**BT_3874 (DUF4488 domain-containing protein) in Bacteroides thetaiotaomicron [Q8A0Z7]**

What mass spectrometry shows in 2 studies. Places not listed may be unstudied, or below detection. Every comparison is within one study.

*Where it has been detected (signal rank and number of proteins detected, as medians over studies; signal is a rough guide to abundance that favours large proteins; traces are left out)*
  cultured cells; no. 1100 of 2000 (2 studies, 970 to 1200)

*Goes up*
  Bacteroides thetaiotaomicron VPI-5482 cultures in minimal medium | egg-white protein vs glucose as sole carbon source | 5-fold (n=3)
  Bacteroides thetaiotaomicron VPI-5482 cultures in minimal medium | mucin vs glucose as sole carbon source | 4.2-fold (n=3)
  Bacteroides thetaiotaomicron VPI-5482 cultures in minimal medium | soy protein vs glucose as sole carbon source | 3.2-fold (n=3)
  Bacteroides thetaiotaomicron VPI-5482 cultures in minimal medium | egg-white protein vs yeast protein as sole carbon source | 8.6-fold (n=4)

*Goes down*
  whole cells of Bacteroides thetaiotaomicron VPI-5482 | rokA (glucokinase) deletion vs wild type | 1.7-fold (n=5)
  whole cells of Bacteroides thetaiotaomicron VPI-5482 | ppGpp0 in rokA deletion vs rokA deletion alone | 2.1-fold (n=5)